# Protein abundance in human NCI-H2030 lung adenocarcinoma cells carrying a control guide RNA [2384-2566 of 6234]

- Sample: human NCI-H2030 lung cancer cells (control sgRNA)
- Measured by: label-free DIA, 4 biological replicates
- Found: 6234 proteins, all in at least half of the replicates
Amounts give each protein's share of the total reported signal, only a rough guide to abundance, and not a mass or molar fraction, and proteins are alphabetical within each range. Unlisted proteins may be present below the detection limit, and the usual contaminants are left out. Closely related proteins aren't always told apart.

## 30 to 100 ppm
- AAR2 Protein AAR2 homolog
- ABCD3 ATP-binding cassette sub-family D member 3
- ADGRG6 Adhesion G-protein coupled receptor G6
- AFAP1 Actin filament-associated protein 1
- AGO2 Protein argonaute-2
- AKAP13 A-kinase anchor protein 13
- ALKBH5 RNA demethylase ALKBH5
- ANKRD17/ANKHD1 Ankyrin repeat domain-containing protein 17
- APPL1 DCC-interacting protein 13-alpha
- ARHGAP18 Rho GTPase-activating protein 18
- ATAD1 Outer mitochondrial transmembrane helix translocase
- ATG16L1 Autophagy-related protein 16-1
- ATG7 Ubiquitin-like modifier-activating enzyme ATG7
- ATP6V1C1 V-type proton ATPase subunit C 1
- BAK1 Bcl-2 homologous antagonist/killer
- BCAM Basal cell adhesion molecule
- BCAR3 Breast cancer anti-estrogen resistance protein 3
- BCAS2 Pre-mRNA-splicing factor SPF27
- BID BH3-interacting domain death agonist
- BUD23 18S rRNA (guanine-N(7))-methyltransferase
- C11orf68 UPF0696 protein C11orf68
- CAMK2D Calcium/calmodulin-dependent protein kinase type II subunit delta
- CAV2 Caveolin-2
- CBS Cystathionine beta-synthase
- CCDC9 Coiled-coil domain-containing protein 9
- CD2AP CD2-associated protein
- CDK11B Cyclin-dependent kinase 11B
- CDK9 Cyclin-dependent kinase 9
- CDKAL1 Threonylcarbamoyladenosine tRNA methylthiotransferase
- CKAP5 Cytoskeleton-associated protein 5
- CMTR1 Cap-specific mRNA (nucleoside-2'-O-)-methyltransferase 1
- COG1 Conserved oligomeric Golgi complex subunit 1
- COPS8 COP9 signalosome complex subunit 8
- COX20 Cytochrome c oxidase assembly protein COX20, mitochondrial
- CPD Carboxypeptidase D
- CPT2 Carnitine O-palmitoyltransferase 2, mitochondrial
- CSTF2T Cleavage stimulation factor subunit 2 tau variant
- CTR9 RNA polymerase-associated protein CTR9 homolog
- CYB5A Cytochrome b5
- DAP Death-associated protein 1
- DBT Lipoamide acyltransferase component of branched-chain alpha-keto acid dehydrogenase complex, mitochondrial
- DIMT1 Dimethyladenosine transferase
- DNASE2 Deoxyribonuclease-2-alpha
- DNTTIP2 Deoxynucleotidyltransferase terminal-interacting protein 2
- DR1 Protein Dr1
- EARS2 Nondiscriminating glutamyl-tRNA synthetase EARS2, mitochondrial
- EIF2B5 Translation initiation factor eIF2B subunit epsilon
- EMC8 ER membrane protein complex subunit 8
- ERGIC1 Endoplasmic reticulum-Golgi intermediate compartment protein 1
- ESF1 ESF1 homolog
- EXOC4 Exocyst complex component 4
- EXOSC4 Exosome complex component RRP41
- EXOSC5 Exosome complex component RRP46
- FAM210A Protein FAM210A
- GLMN Glomulin
- GMDS GDP-mannose 4,6 dehydratase
- GNL3L Guanine nucleotide-binding protein-like 3-like protein
- GPAA1 GPI-anchor transamidase component GPAA1
- HELZ2 3'-5' exoribonuclease HELZ2
- HLA-F HLA class I histocompatibility antigen, alpha chain F
- HTATSF1 17S U2 SnRNP complex component HTATSF1
- HTRA2 Serine protease HTRA2, mitochondrial
- IK Protein Red
- INF2 Inverted formin-2
- INTS6 Integrator complex subunit 6
- ISG20 Interferon-stimulated gene 20 kDa protein
- KANK2 KN motif and ankyrin repeat domain-containing protein 2
- KCNK10 Potassium channel subfamily K member 10
- KDM1A Lysine-specific histone demethylase 1A
- KIAA1143 Uncharacterized protein KIAA1143
- KIF13B Kinesin-like protein KIF13B
- KPNA1 Importin subunit alpha-5
- LARS2 Leucine--tRNA ligase, mitochondrial
- LIN7C Protein lin-7 homolog C
- LLPH Protein LLP homolog
- LNPK Endoplasmic reticulum junction formation protein lunapark
- LRP10 Low-density lipoprotein receptor-related protein 10
- LRWD1 Leucine-rich repeat and WD repeat-containing protein 1
- MACROD1 ADP-ribose glycohydrolase MACROD1
- MAGED2 Melanoma-associated antigen D2
- MAP2K3 Dual specificity mitogen-activated protein kinase kinase 3
- MDC1 Mediator of DNA damage checkpoint protein 1
- MED1 Mediator of RNA polymerase II transcription subunit 1
- METAP2 Methionine aminopeptidase 2
- MOB4 MOB-like protein phocein
- MPHOSPH8 M-phase phosphoprotein 8
- MPV17L2 Mpv17-like protein 2
- MRI1 Methylthioribose-1-phosphate isomerase
- MRPL15 Large ribosomal subunit protein uL15m
- MYCBP c-Myc-binding protein
- MYO9B Unconventional myosin-IXb
- NFIB/NFIC Nuclear factor 1 B-type
- NFU1 NFU1 iron-sulfur cluster scaffold homolog, mitochondrial
- NGDN Neuroguidin
- NOC3L Nucleolar complex protein 3 homolog
- NOL11 Nucleolar protein 11
- NOSIP Nitric oxide synthase-interacting protein
- NSD1 Histone-lysine N-methyltransferase, H3 lysine-36 specific
- OGFOD1 Prolyl 3-hydroxylase OGFOD1
- OTUD6B Deubiquitinase OTUD6B
- PCNT Pericentrin
- PEX11B Peroxisomal membrane protein 11B
- PIP4K2C Phosphatidylinositol 5-phosphate 4-kinase type-2 gamma
- PLCB3 1-phosphatidylinositol 4,5-bisphosphate phosphodiesterase beta-3
- PLSCR1 Phospholipid scramblase 1
- POFUT2 GDP-fucose protein O-fucosyltransferase 2
- POLR2G DNA-directed RNA polymerase II subunit RPB7
- PPAN Suppressor of SWI4 1 homolog
- PPL Periplakin
- PPP1R12A Protein phosphatase 1 regulatory subunit 12A
- PPP4R1 Serine/threonine-protein phosphatase 4 regulatory subunit 1
- PPP4R3A Serine/threonine-protein phosphatase 4 regulatory subunit 3A
- PPP6C Serine/threonine-protein phosphatase 6 catalytic subunit
- PRPF38A Pre-mRNA-splicing factor 38A
- PSMD10 26S proteasome non-ATPase regulatory subunit 10
- PSMG1 Proteasome assembly chaperone 1
- PTK7 Inactive tyrosine-protein kinase 7
- PTP4A1 Protein tyrosine phosphatase type IVA 1
- PWP2 Periodic tryptophan protein 2 homolog
- PYM1 Partner of Y14 and mago
- QDPR Dihydropteridine reductase
- RAB6B Ras-related protein Rab-6B
- RASSF8 Ras association domain-containing protein 8
- RBFOX3/RBFOX2/RBFOX1 RNA binding protein fox-1 homolog 3
- RBM28 RNA-binding protein 28
- RBM45 RNA-binding protein 45
- RHOF Rho-related GTP-binding protein RhoF
- RNF20 E3 ubiquitin-protein ligase BRE1A
- RPA3 Replication protein A 14 kDa subunit
- RPS19BP1 Active regulator of SIRT1
- RSL24D1 Probable ribosome biogenesis protein RLP24
- RSRC2 Arginine/serine-rich coiled-coil protein 2
- RTKN Rhotekin
- RUFY1 RUN and FYVE domain-containing protein 1
- RUSF1 RUS family member 1
- SART1 U4/U6.U5 tri-snRNP-associated protein 1
- SCAF4 SR-related and CTD-associated factor 4
- SCARB2 Lysosome membrane protein 2
- SCRIB Protein scribble homolog
- SCRN2 Secernin-2
- SDCBP Syntenin-1
- SKIC2 Superkiller complex protein 2
- SLC25A20 Mitochondrial carnitine/acylcarnitine carrier protein
- SMAD2 Mothers against decapentaplegic homolog 2
- SMAP Small acidic protein
- SMNDC1 Survival of motor neuron-related-splicing factor 30
- SNRPE Small nuclear ribonucleoprotein E
- SNX27 Sorting nexin-27
- SNX5 Sorting nexin-5
- SORT1 Sortilin
- SOWAHB Ankyrin repeat domain-containing protein SOWAHB
- SPTLC2 Serine palmitoyltransferase 2
- SRSF11 Serine/arginine-rich splicing factor 11
- SSH3 Protein phosphatase Slingshot homolog 3
- STK39 STE20/SPS1-related proline-alanine-rich protein kinase
- STK4 Serine/threonine-protein kinase 4
- STRN4 Striatin-4
- SUN1 SUN domain-containing protein 1
- SUPV3L1 ATP-dependent RNA helicase SUPV3L1, mitochondrial
- TAP2 Antigen peptide transporter 2
- TATDN1 Deoxyribonuclease TATDN1
- TELO2 Telomere length regulation protein TEL2 homolog
- TEX264 Testis-expressed protein 264
- THOC6 THO complex subunit 6
- THTPA Thiamine-triphosphatase
- THYN1 Thymocyte nuclear protein 1
- TIGAR Fructose-2,6-bisphosphatase TIGAR
- TIMM22 Mitochondrial import inner membrane translocase subunit Tim22
- TMEM126A Transmembrane protein 126A
- TMUB1 Transmembrane and ubiquitin-like domain-containing protein 1
- TOMM22 Mitochondrial import receptor subunit TOM22 homolog
- TOP2B DNA topoisomerase 2-beta
- TOR1AIP2 Torsin-1A-interacting protein 2
- TPMT Thiopurine S-methyltransferase
- TRADD Tumor necrosis factor receptor type 1-associated DEATH domain protein
- TRIP11 Thyroid receptor-interacting protein 11
- TRMT1 tRNA (guanine(26)-N(2))-dimethyltransferase
- TUBB2A Tubulin beta-2A chain
- VPS36 Vacuolar protein-sorting-associated protein 36
- VTI1B Vesicle transport through interaction with t-SNAREs homolog 1B
- WDR70 WD repeat-containing protein 70
- YIF1A Protein YIF1A
- ZCCHC8 Zinc finger CCHC domain-containing protein 8